**Methylated-DNA--protein-cysteine methyltransferase (ogt), Escherichia coli**

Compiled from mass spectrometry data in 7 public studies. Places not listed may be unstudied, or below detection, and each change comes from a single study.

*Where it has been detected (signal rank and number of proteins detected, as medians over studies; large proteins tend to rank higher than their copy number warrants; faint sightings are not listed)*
cultured cells  no. 1300 of 2100 (3 studies, 530 to 1500)
biofilm  no. 1600 of 2400 (1 study)

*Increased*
tusA deletion vs wild type [Escherichia coli BW25113 cells grown anaerobically in LB with nitrate]: 2.7x (n=3)

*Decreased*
aerobic vs anaerobic growth, wild type [Escherichia coli K-12 MG1655 cells grown in MOPS glucose minimal medium]: 1.9x (n=3)
glucose plus casamino acids vs glucose only, strain LY177 [Escherichia coli cells grown in M9 minimal medium]: 1.6x (n=3)